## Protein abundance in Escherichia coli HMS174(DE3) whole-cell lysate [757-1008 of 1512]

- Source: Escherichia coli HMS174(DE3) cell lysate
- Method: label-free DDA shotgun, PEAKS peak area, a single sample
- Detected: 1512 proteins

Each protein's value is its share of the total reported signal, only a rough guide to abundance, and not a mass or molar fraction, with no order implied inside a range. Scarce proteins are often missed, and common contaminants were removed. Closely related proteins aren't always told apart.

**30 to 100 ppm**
protein that reduces intracellular iron levels under peroxide stress (CDY54435.1); CDY54445.1; bifunctional riboflavin kinase / FMN adenylyltransferase (CDY54492.1); 1-hydroxy-2-methyl-2-(E)-butenyl 4-diphosphate reductase (CDY54502.1); dihydrodipicolinate reductase (CDY54508.1); dihydrofolate reductase (CDY54556.1); 4-hydroxy-L-threonine phosphate dehydrogenase NAD-dependent (CDY54569.1); thiamin ABC transporter-periplasmic binding protein (CDY54601.1); D-alanyl-D-alanine-adding enzyme (CDY54645.1); UDP-N-acetylmuramate-alanine ligase (CDY54662.1); essential cell division protein FtsA (CDY54669.1).
quinolinate phosphoribosyltransferase (decarboxylating) (CDY54704.1); multicopper oxidase with role in copper homeostasis (CDY54737.1); acyl-CoA dehydrogenase (CDY54966.1); predicted oxidoreductase Zn-dependent and NAD(P)-binding (CDY55224.1); predicted protein (CDY55233.1); CDY55442.1; transcription antitermination protein NusB subunit of NusB-NusE complex (CDY55451.1); putative NAD(P)H-dependent xylose reductase (CDY55455.1); exonuclease VII small subunit (CDY55464.1); CDY55468.1; predicted RNA-binding protein (CDY55740.1).
regulator of nucleoside diphosphate kinase (CDY55967.1); ribonucleotide monophosphatase (CDY56088.1); glucosamine-6-phosphate deaminase (CDY56094.1); SeqA negative modulator of initiation of replication (CDY56118.1); putative carboxylase (CDY56176.1); galactokinase (CDY56282.1); predicted kinase inhibitor (CDY56321.1); NADPH nitroreductase (CDY56513.1); conserved protein (CDY56555.1); MacAB-TolC macrolide efflux transport system-membrane subunit (CDY56583.1); nicotinate phosphoribosyltransferase (CDY56719.1).
fused 23S rRNA m[2]G2445 methyltransferase and 23S rRNA m[7]G2069 methyltransferase (CDY56769.1); NADH:ubiquinone oxidoreductase II (CDY57184.1); dihydroxyacetone kinase subunit M (CDY57343.1); peptidyl-tRNA hydrolase (CDY57352.1); peptide chain release factor RF1 (CDY57366.1); deoxyuridine kinase / thymidine kinase (CDY57438.1); predicted enzyme (CDY57468.1); phosphoribosylanthranilate isomerase / indole-3-glycerol phosphate synthase (CDY57490.1); anthranilate synthase component II (CDY57495.1); anthranilate synthase component I (CDY57501.1); 23S rRNA pseudouridine 2605 synthase (CDY57514.1).
predicted protein (CDY57521.1); GTP cyclohydrolase II (CDY57545.1); gamma-glutamyl-gamma-aminobutyraldehyde dehydrogenase (CDY57595.1); 4-aminobutyrate aminotransferase (CDY57604.1); L-Ala-D/L-Glu epimerase (CDY57667.1); ATP-dependent helicase (CDY57837.1); NADPH-dependent curcumin/dihydrocurcumin reductase subunit (CDY57929.1); pyridoxamine 5'-phosphate oxidase / pyridoxine 5'-phosphate oxidase (CDY58345.1); superoxide dismutase precursor (Cu-Zn) (CDY58367.1); predicted mono-oxygenase subunit of predicted monooxygenase (CDY58423.1); predicted FAD-linked oxidoreductase (CDY58472.1).
2-dehydro-3-deoxyphosphoheptonate aldolase (CDY58510.1); ATP independent periplasmic chaperone (CDY58605.1); asparaginase I (CDY58669.1); L-serine deaminase I (CDY58782.1); tail-specific protease (CDY58826.1); conserved protein (CDY58853.1); conserved protein (CDY59094.1); conserved protein (CDY59194.1); imidazole glycerol phosphate synthase HisF subunit (CDY59291.1); galactitol-1-phosphate dehydrogenase (CDY59464.1); galactose ABC transporter-ATP binding subunit (CDY59591.1).
16S rRNA pseudouridine 516 synthase (CDY59665.1); 50S ribosomal subunit protein L25 subunit of ribosome (CDY59670.1); bifunctional 3-demethylubiquinone-8 3-O-methyltransferase and 2-octaprenyl-6-hydroxyphenol methylase (CDY59788.1); GlpT glycerol-3-P MFS transporter (CDY59813.1); 1 4-dihydroxy-2-naphthoyl-CoA synthase (CDY59862.1); NADH:ubiquinone oxidoreductase membrane subunit L subunit of NADH:ubiquinone oxidoreductase I (CDY59891.1); NADH:ubiquinone oxidoreductase chain I subunit of connecting fragment of NADH dehydrogenase I and NADH:ubiquinone oxidoreductase I (CDY59897.1); dihydroneopterin triphosphate 2'-epimerase (CDY59956.1); essential cell division protein ZipA (CDY60184.1); pyridoxal kinase / hydroxymethylpyrimidine kinase / pyridoxamine kinase (CDY60200.1); transketolase II (CDY60302.1).
N-succinyl-L-diaminopimelate desuccinylase subunit (CDY60322.1); exopolyphosphatase (CDY60401.1); conserved protein (CDY60432.1); iron-sulfur cluster assembly protein (CDY60476.1); uracil-DNA glycosylase (CDY60603.1); conserved protein (CDY60626.1); 23S rRNA pseudouridine synthase (CDY60628.1); MprA transcriptional repressor (CDY60816.1); NMN aminohydrolase subunit of NMN amidohydrolase (CDY60847.1); MutS subunit of MutHLS complex methyl-directed mismatch repair (CDY60919.1); tRNA pseudouridine 13 synthase (CDY60942.1).
adenylylsulfate kinase (CDY60952.1); PTS system enzyme I transcriptional regulator (with NPR and NTR proteins) (CDY61154.1); cell division factor ZapA localizes to the cytokinetic ring subunit of protein that localizes to the cytokinetic ring (CDY61335.1); dITP/XTP pyrophosphatase (CDY61441.1); predicted protein (CDY61452.1); tRNA (m7G46) methyltransferase (CDY61457.1); fused glutathionylspermidine amidase / glutathionylspermidine synthetase (CDY61509.1); topoisomerase IV subunit A subunit of dimer of topoisomerase IV subunit A (CDY61571.1); stress-induced protein (CDY61579.1); conserved outer membrane protein (CDY61619.1); predicted signal transduction protein (SH3 domain) (CDY61702.1).
predicted NAD(P)-binding dehydrogenase (CDY61796.1); lipoprotein (CDY61980.1); tRNA pseudouridine 55 synthase (CDY62036.1); ribosome maturation protein (CDY62042.1); 23S rRNA 2'-O-ribose U2552 methyltransferase (CDY62067.1); MlaD subunit of phospholipid ABC transporter (CDY62100.1); D-arabinose 5-phosphate isomerase (CDY62113.1); glutamate synthase small subunit (CDY62173.1); OxyR DNA-binding transcriptional dual regulator (CDY62403.1); diaminopimelate epimerase (CDY62733.1); conserved protein (CDY62744.1).
GTP-binding protein with a role in modification of tRNA subunit of complex involved in modification of tRNA (CDY62900.1); conserved protein (CDY62932.1); conserved protein (CDY63008.1); guanosine-3' 5'-bis(diphosphate) 3'-diphosphatase [multifunctional] (CDY63024.1); guanylate kinase / deoxyguanylate kinase (CDY63029.1); L-lactate dehydrogenase (CDY63120.1); phosphoethanolamine transferase (CDY63253.1); dipeptide ABC transporter-putative ABC binding subunit (CDY63264.1); predicted zinc-dependent peptidase (CDY63296.1); 2-keto-3-deoxygluconokinase (CDY63297.1); predicted HlyD family secretion protein (CDY63373.1).
glycogen phosphorylase-limit dextrin alpha-1 6-glucohydrolase (CDY63481.1); 30S ribosomal subunit protein S14 subunit of ribosome (CDY63720.1); SecY subunit of SecEGY-Secretion Complex and Sec Protein Secretion Complex (CDY63737.1); peptide deformylase (CDY63773.1); protein involved in synthesis of threonylcarbamoyladenosine-modified tRNA (CDY63777.1); shikimate dehydrogenase (CDY63780.1); peptidase E a dipeptidase where amino-terminal residue is aspartate (CDY63823.1); tRNA-dihydrouridine synthase A (CDY63883.1); DnaB subunit of replicative DNA helicase and primosome (CDY63888.1); transport of acetate / transport of glycolate subunit of acetate / glycolate transporter (CDY63921.1); copper binding protein CutA (CDY64063.1).
fumarate reductase iron-sulfur protein (CDY64098.1); 23S rRNA 2'-O-ribose G2251 methyltransferase (CDY64145.1); galactofuranose / galactopyranose ABC transporter-periplasmic binding protein subunit of galactose ABC transporter (CDY64235.1); isoaspartyl dipeptidase (CDY64428.1); 16S rRNA m[2]G1207 methyltransferase (CDY64494.1); uracil phosphorylase / thymidine phosphorylase (CDY64522.1); predicted phosphoglycerate mutase 2 (CDY64554.1); Rob DNA-binding transcriptional activator (CDY64558.1).

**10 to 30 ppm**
UDP-3-O-acyl-N-acetylglucosamine deacetylase (CDY54675.1); N-acetyl-anhydromuramyl-L-alanine-amidase (CDY54707.1); penicillin-binding protein 1B (CDY54806.1); [protein-PII] uridylyltransferase (CDY54846.1); modulator of Rho-dependent transcription termination (CDY54904.1); RcsF outer membrane lipoprotein (CDY54922.1); fermentation/respiration switch protein (CDY55003.1); nucleoside channel (CDY55437.1); farnesyl diphosphate synthase / geranyl diphosphate synthase (CDY55461.1); AllR DNA-binding transcriptional repressor (CDY55690.1); outer membrane protease VII (outer membrane protein 3b) (CDY55838.1); predicted protein (CDY56025.1); glutamate / aspartate ABC transporter-ATP binding subunit subunit of GltIJKL glutamate ABC transporter (CDY56056.1); isopentenyl-adenosine A37 tRNA methylthiolase MiaB (CDY56073.1); CDY56288.1; DNA repair (CDY56338.1).
MoaC subunit of MoaC dimer and MoaC hexamer (CDY56349.1); CDY56445.1; reduced glutaredoxin 1 (CDY56506.1); pyruvate formate-lyase activating enzyme (CDY56642.1); ATP-binding lipopolysaccharide transport protein subunit of ATP-binding lipopolysacchride transport complex (CDY56671.1); cell division protein involved in chromosome partitioning subunit of MukBEF complex (CDY56701.1); ATP-binding protein with possible role in replication (CDY56770.1); membrane glycosyltransferase (CDY57032.1); putrescine / spermidine ABC transporter-ATP binding subunit subunit of putrescine/spermidine ABC transporter (CDY57227.1); cell division inhibitor of the MinC-MinD-MinE and DicB-MinC systems that regulate septum placement (CDY57292.1); predicted inner membrane peptidase (CDY57519.1); regulatory protein for the phage shock protein operon (CDY57607.1); TyrR DNA-binding transcriptional dual regulator (CDY57660.1); tellurite methyltransferase (CDY57878.1); YddS subunit of YddO/YddP/YddQ/YddR/YddS ABC transporter (CDY58013.1); NAD[+]-dependent succinate semialdehyde dehydrogenase (CDY58108.1).
L D-transpeptidase YnhG (CDY58447.1); esterase (CDY58471.1); 3-dehydroquinate dehydratase (CDY58491.1); 2-deoxyglucose-6-phosphatase (CDY58564.1); hydroperoxidase / heme d synthase (CDY58579.1); scaffolding protein that interacts with murein polymerase and murein hydrolase (CDY58706.1); D-malate dehydrogenase (decarboxylating) (CDY58750.1); protease specific for YgjD (CDY58765.1); Mlc titration factor (CDY59185.1); exonuclease I 3'--_ 5' specific (CDY59250.1); phosphoribosyl-ATP pyrophosphatase / phosphoribosyl-AMP cyclohydrolase (CDY59297.1); UDP-glucose 6-dehydrogenase (CDY59305.1); predicted protein (CDY59437.1); hydroxyethylthiazole kinase (CDY59494.1); 1-phosphofructokinase (CDY59627.1); fructose PTS permease-FruB subunit subunit of fructose PTS transporter (CDY59628.1).
DNA-associated protein (CDY59671.1); conserved protein (CDY59674.1); sugar phosphatase (CDY59928.1); conserved protein with NAD(P)-binding Rossmann-fold domain (CDY59960.1); amidophosphoribosyl transferase (CDY59974.1); long-chain fatty acid outer membrane porin (CDY60047.1); EvgA transcriptional regulator (CDY60093.1); glutamate-pyruvate aminotransferase (CDY60112.1); conserved protein (CDY60330.1); phosphoribosylglycinamide formyltransferase 1 (CDY60397.1); Ppk subunit of polyphosphate kinase and degradosome (CDY60400.1); BamB subunit of Outer Membrane Protein Assembly Complex (CDY60431.1); overproduction causes enhanced serine sensitivity (CDY60458.1); GTP-binding protein (CDY60571.1); leader peptidase (signal peptidase I) (CDY60574.1); gamma-glutamate-cysteine ligase (CDY60825.1).
D-arabinose 5-phosphate isomerase (CDY60864.1); L-isoaspartate protein carboxylmethyltransferase type II (CDY60939.1); CysD subunit of sulfate adenylyltransferase (CDY60954.1); 7-cyano-7-deazaguanine reductase (CDY61069.1); L-fuculose-phosphate aldolase (CDY61081.1); L-fucose isomerase (CDY61087.1); protease III (CDY61130.1); ArgP transcriptional activator subunit of ArgP DNA binding transcriptional activator (CDY61356.1); predicted Holliday junction resolvase (CDY61428.1); predicted protein (CDY61451.1); YgjD target for YeaZ protease (CDY61735.1); 30S ribosomal subunit protein S21 subunit of ribosome (CDY61736.1); tartronate semialdehyde reductase (CDY61914.1); PTS system cytoplasmic N-acetylgalactosamine-specific IIB component 2 (EIIB-AGA) subunit of N-acetyl-D-galactosamine PTS transporter (CDY61941.1); SecG subunit of SecEGY-Secretion Complex and Sec Protein Secretion Complex (CDY62053.1); predicted DNA-binding transcriptional regulator (CDY62096.1).
LptB subunit of LptABCFG ABC transporter (CDY62131.1); RNA polymerase sigma 54 (sigma N) factor subunit of RNA polymerase sigma 54 (CDY62132.1); ArcB sensory histidine kinase (CDY62162.1); N-acetylneuraminate lyase (CDY62218.1); ClpXP protease specificity-enhancing factor (CDY62223.1); UDP-N-acetylenolpyruvoylglucosamine reductase (CDY62386.1); tRNA m[5]U54 methyltransferase (CDY62394.1); fructose 6-phosphate aldolase 2 (CDY62440.1); homoserine dehydrogenase / aspartate kinase (CDY62451.1); MetJ transcriptional repressor (CDY62453.1); GAP-like protein that activates GTPase activity of Der (CDY62615.1); conserved protein (CDY62631.1); sugar phosphatase (CDY62700.1); dTDP-4-oxo-6-deoxy-D-glucose transaminase (CDY62764.1); UDP-N-acetyl-D-mannosaminuronic acid dehydrogenase (CDY62776.1); protein involved in a tRNA modification pathway subunit of complex involved in modification of tRNA (CDY62833.1).
ATP synthase F[0] complex-b subunit subunit of b subunit complex and ATP synthase F0 complex (CDY62841.1); selenocysteine synthase (CDY63153.1); valine-pyruvate aminotransferase (CDY63194.1); glycerophosphodiester phosphodiesterase cytosolic (CDY63446.1); GlpR DNA-binding transcriptional repressor (CDY63496.1); ADP-sugar pyrophosphorylase (CDY63539.1); PabA subunit of aminodeoxychorismate synthase and para-aminobenzoate synthase multi-enzyme complex (CDY63615.1); predicted DNA-binding transcriptional regulator (CDY63650.1); maltose ABC transporter-periplasmic binding protein (CDY63857.1); predicted stress response protein (CDY63879.1); Zur transcriptional repressor (CDY63880.1); predicted transcriptional regulator (CDY64059.1); regulator of FtsH protease subunit of HflK-HflC complex (CDY64138.1); serine / alanine / glycine / cycloserine:H[+]symporter (CDY64200.1); toxin-antitoxin biofilm protein (CDY64271.1); bifunctional NadR DNA-binding transcriptional repressor and NMN adenylyltransferase (CDY64542.1).